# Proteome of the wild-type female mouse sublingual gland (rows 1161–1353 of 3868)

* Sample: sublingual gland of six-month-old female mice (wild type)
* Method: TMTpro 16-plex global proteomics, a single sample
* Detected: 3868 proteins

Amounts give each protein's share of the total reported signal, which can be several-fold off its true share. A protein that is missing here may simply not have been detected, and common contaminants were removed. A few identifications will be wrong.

symbol,protein,abundance (%)
Aimp2,Aminoacyl tRNA synthase complex-interacting multifunctional protein 2,0.018
Mapk1,Mitogen-activated protein kinase 1,0.018
Purb,Transcriptional regulator protein Pur-beta,0.017
Rnpep,Aminopeptidase B,0.017
S100a4,Protein S100-A4,0.017
Vapb,Vesicle-associated membrane protein-associated protein B,0.017
Glrx3,Glutaredoxin-3,0.017
Arfgap2,ADP-ribosylation factor GTPase-activating protein 2,0.017
Cask,Peripheral plasma membrane protein CASK,0.017
Parva,Alpha-parvin,0.017
Inmt,Indolethylamine N-methyltransferase,0.017
Myl9,Myosin regulatory light polypeptide 9,0.017
Hsd17b12,Very-long-chain 3-oxoacyl-CoA reductase,0.017
Tcn2,Transcobalamin-2,0.017
Dpm1,Dolichol-phosphate mannosyltransferase subunit 1,0.017
Afdn,Afadin,0.017
Dlg1,Disks large homolog 1,0.017
Tln2,Talin-2,0.017
Col15a1,Collagen alpha-1(XV) chain,0.017
Rpl22,Large ribosomal subunit protein eL22,0.017
Nudt21,Cleavage and polyadenylation specificity factor subunit 5,0.017
Puf60,Poly(U)-binding-splicing factor PUF60,0.017
Paics,Bifunctional phosphoribosylaminoimidazole carboxylase/phosphoribosylaminoimidazole succinocarboxamide synthetase,0.017
Mtap,S-methyl-5'-thioadenosine phosphorylase,0.017
Rida,2-iminobutanoate/2-iminopropanoate deaminase,0.017
Gstz1,Maleylacetoacetate isomerase,0.017
Ddx19a,ATP-dependent RNA helicase DDX19A,0.017
Ssr3,Translocon-associated protein subunit gamma,0.017
Clpp,"ATP-dependent Clp protease proteolytic subunit, mitochondrial",0.017
Mlec,Malectin,0.017
Galnt4,Polypeptide N-acetylgalactosaminyltransferase 4,0.017
Stx5,Syntaxin-5,0.017
Syap1,Synapse-associated protein 1,0.017
Nampt,Nicotinamide phosphoribosyltransferase,0.017
Gsta4,Glutathione S-transferase A4,0.017
Ap3d1,AP-3 complex subunit delta-1,0.017
Aldh1a1,Aldehyde dehydrogenase 1A1,0.017
Epb41,Protein 4.1,0.017
Gns,N-acetylglucosamine-6-sulfatase,0.017
Gss,Glutathione synthetase,0.016
Lims1,LIM and senescent cell antigen-like-containing domain protein 1,0.016
Itpr3,"Inositol 1,4,5-trisphosphate-gated calcium channel ITPR3",0.016
G3bp2,Ras GTPase-activating protein-binding protein 2,0.016
Pls3,Plastin-3,0.016
Abi1,Abl interactor 1,0.016
Pycr1,"Pyrroline-5-carboxylate reductase 1, mitochondrial",0.016
Dag1,Dystroglycan 1,0.016
Cyrib,CYFIP-related Rac1 interactor B,0.016
Pcbp2,Poly(rC)-binding protein 2,0.016
Plpbp,Pyridoxal phosphate homeostasis protein,0.016
Ssrp1,FACT complex subunit SSRP1,0.016
Ube2m,NEDD8-conjugating enzyme Ubc12,0.016
Gdi1,Rab GDP dissociation inhibitor alpha,0.016
Abcf1,ATP-binding cassette sub-family F member 1,0.016
Lama4,Laminin subunit alpha-4,0.016
Tomm70,Mitochondrial import receptor subunit TOM70,0.016
Cab39,Calcium-binding protein 39,0.016
Napg,Gamma-soluble NSF attachment protein,0.016
Dnajc1,DnaJ homolog subfamily C member 1,0.016
Ppid,Peptidyl-prolyl cis-trans isomerase D,0.016
Palld,Palladin,0.016
Ehd1,EH domain-containing protein 1,0.016
Apmap,Adipocyte plasma membrane-associated protein,0.016
Trap1,"Heat shock protein 75 kDa, mitochondrial",0.016
Tes,Testin,0.016
Capza1,F-actin-capping protein subunit alpha-1,0.016
Sh3glb1,Endophilin-B1,0.016
Akap9,A-kinase anchor protein 9,0.016
Opa1,"Dynamin-like GTPase OPA1, mitochondrial",0.016
Src,Proto-oncogene tyrosine-protein kinase Src,0.016
Cavin2,Caveolae-associated protein 2,0.016
Tra2b,Transformer-2 protein homolog beta,0.016
Nop56,Nucleolar protein 56,0.016
Dynll1,"Dynein light chain 1, cytoplasmic",0.016
Tapbp,Tapasin,0.016
Fscn1,Fascin,0.016
Impa1,Inositol monophosphatase 1,0.016
Wasf2,Actin-binding protein WASF2,0.016
Lpp,Lipoma-preferred partner homolog,0.016
Ssr2,Translocon-associated protein subunit beta,0.016
Gmfb,Glia maturation factor beta,0.016
Nt5c,"5'(3')-deoxyribonucleotidase, cytosolic type",0.016
Anp32e,Acidic leucine-rich nuclear phosphoprotein 32 family member E,0.016
Cd74,H-2 class II histocompatibility antigen gamma chain,0.016
Plin4,Perilipin-4,0.016
Adsl,Adenylosuccinate lyase,0.016
Cfh,Complement factor H,0.015
Pgrmc2,Membrane-associated progesterone receptor component 2,0.015
Pdcd5,Programmed cell death protein 5,0.015
Safb,Scaffold attachment factor B1,0.015
Diaph1,Protein diaphanous homolog 1,0.015
Ilf3,Interleukin enhancer-binding factor 3,0.015
Galk2,N-acetylgalactosamine kinase,0.015
Atp6v0a1,V-type proton ATPase 116 kDa subunit a 1,0.015
Samm50,Sorting and assembly machinery component 50 homolog,0.015
Smap,Small acidic protein,0.015
Rhog,Rho-related GTP-binding protein RhoG,0.015
Sec11a,Signal peptidase complex catalytic subunit SEC11A,0.015
Adss2,Adenylosuccinate synthetase isozyme 2,0.015
Sbds,Ribosome maturation protein SBDS,0.015
Hsd17b4,Peroxisomal multifunctional enzyme type 2,0.015
Prmt1,Protein arginine N-methyltransferase 1,0.015
Apoh,Beta-2-glycoprotein 1,0.015
Tnpo1,Transportin-1,0.015
Arl6ip5,PRA1 family protein 3,0.015
Flii,Protein flightless-1 homolog,0.015
Mtatp8,ATP synthase F(0) complex subunit 8,0.015
Ccs,Copper chaperone for superoxide dismutase,0.015
Sltm,SAFB-like transcription modulator,0.015
Hgs,Hepatocyte growth factor-regulated tyrosine kinase substrate,0.015
Sf3a1,Splicing factor 3A subunit 1,0.015
Sh3bgrl,Adapter Sh3bgrl,0.015
Phpt1,14 kDa phosphohistidine phosphatase,0.015
Sntb2,Beta-2-syntrophin,0.015
Hmgcl,"Hydroxymethylglutaryl-CoA lyase, mitochondrial",0.015
Guk1,Guanylate kinase,0.015
Bpnt2,"Golgi-resident adenosine 3',5'-bisphosphate 3'-phosphatase",0.015
Btf3,Transcription factor BTF3,0.015
Snx5,Sorting nexin-5,0.015
P01631,Ig kappa chain V-II region 26-10,0.015
Cnn3,Calponin-3,0.015
Tns3,Tensin-3,0.015
Ahcyl1,S-adenosylhomocysteine hydrolase-like protein 1,0.015
Pcna,Proliferating cell nuclear antigen,0.015
Galnt3,Polypeptide N-acetylgalactosaminyltransferase 3,0.015
Plekha7,Pleckstrin homology domain-containing family A member 7,0.015
Psmb2,Proteasome subunit beta type-2,0.015
Eif3d,Eukaryotic translation initiation factor 3 subunit D,0.015
Chd4,Chromodomain-helicase-DNA-binding protein 4,0.015
Rps6ka1,Ribosomal protein S6 kinase alpha-1,0.015
Ech1,"Delta(3,5)-Delta(2,4)-dienoyl-CoA isomerase, mitochondrial",0.015
Echdc3,"Enoyl-CoA hydratase domain-containing protein 3, mitochondrial",0.014
Ctbp1,C-terminal-binding protein 1,0.014
Rpl36,Large ribosomal subunit protein eL36,0.014
Pacs1,Phosphofurin acidic cluster sorting protein 1,0.014
Acss2,"Acetyl-coenzyme A synthetase, cytoplasmic",0.014
Dpyd,Dihydropyrimidine dehydrogenase [NADP(+)],0.014
Scrib,Protein scribble homolog,0.014
Ighg1,"Ig gamma-1 chain C region, membrane-bound form",0.014
Col6a6,Collagen alpha-6(VI) chain,0.014
Cnot1,CCR4-NOT transcription complex subunit 1,0.014
Fxr1,RNA-binding protein FXR1,0.014
Rps29,Small ribosomal subunit protein uS14,0.014
Ndufb4,NADH dehydrogenase [ubiquinone] 1 beta subcomplex subunit 4,0.014
P01878,Ig alpha chain C region,0.014
Ewsr1,RNA-binding protein EWS,0.014
H2ac21,Histone H2A type 2-B,0.014
Nherf2,Na(+)/H(+) exchange regulatory cofactor NHE-RF2,0.014
Timm8a1,Mitochondrial import inner membrane translocase subunit Tim8 A,0.014
Mt-Cyb,Cytochrome b,0.014
Ubr4,E3 ubiquitin-protein ligase UBR4,0.014
Myl11,Myosin regulatory light chain 11,0.014
Hsph1,Heat shock protein 105 kDa,0.014
Stk39,STE20/SPS1-related proline-alanine-rich protein kinase,0.014
Sf3a3,Splicing factor 3A subunit 3,0.014
Ostf1,Osteoclast-stimulating factor 1,0.014
Eif3g,Eukaryotic translation initiation factor 3 subunit G,0.014
Blmh,Bleomycin hydrolase,0.014
Sqor,"Sulfide:quinone oxidoreductase, mitochondrial",0.014
Stx7,Syntaxin-7,0.014
Ndufs7,"NADH dehydrogenase [ubiquinone] iron-sulfur protein 7, mitochondrial",0.014
Eml2,Echinoderm microtubule-associated protein-like 2,0.014
Fndc3a,Fibronectin type-III domain-containing protein 3A,0.014
Cpsf6,Cleavage and polyadenylation specificity factor subunit 6,0.014
Pxn,Paxillin,0.014
Tcea1,Transcription elongation factor A protein 1,0.014
Rbm8a,RNA-binding protein 8A,0.014
Add1,Alpha-adducin,0.014
Uchl5,Ubiquitin carboxyl-terminal hydrolase isozyme L5,0.014
Plin1,Perilipin-1,0.014
Prpf40a,Pre-mRNA-processing factor 40 homolog A,0.014
B2m,Beta-2-microglobulin,0.014
Slc4a1,Band 3 anion transport protein,0.014
Rps15,Small ribosomal subunit protein uS19,0.014
Rps26,Small ribosomal subunit protein eS26,0.014
Fis1,Mitochondrial fission 1 protein,0.014
Huwe1,E3 ubiquitin-protein ligase HUWE1,0.014
Pml,Protein PML,0.014
Snu13,NHP2-like protein 1,0.014
Mon2,Protein MON2 homolog,0.014
Dync1i2,Cytoplasmic dynein 1 intermediate chain 2,0.014
Gtf2i,General transcription factor II-I,0.014
Rac2,Ras-related C3 botulinum toxin substrate 2,0.014
Rbbp9,Serine hydrolase RBBP9,0.014
Srsf6,Serine/arginine-rich splicing factor 6,0.014
Aldoc,Fructose-bisphosphate aldolase C,0.014
Atl3,Atlastin-3,0.014
Sp100,Nuclear autoantigen Sp-100,0.014
Txlna,Alpha-taxilin,0.014
Gmppa,Mannose-1-phosphate guanylyltransferase regulatory subunit alpha,0.014
Ap2b1,AP-2 complex subunit beta,0.014
Itga1,Integrin alpha-1,0.014
Sh3bgrl2,SH3 domain-binding glutamic acid-rich-like protein 2,0.014